## TSC complex subunit 1 (TSC1) in Bos taurus

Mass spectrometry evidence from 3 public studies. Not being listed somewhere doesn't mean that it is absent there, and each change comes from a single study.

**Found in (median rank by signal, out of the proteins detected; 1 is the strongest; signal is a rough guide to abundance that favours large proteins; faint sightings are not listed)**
4-6 cell embryo	no. 1100 of 1600 (1 study)
arcuate nucleus	no. 2100 of 4300 (1 study)
kidney	no. 3200 of 5200 (1 study)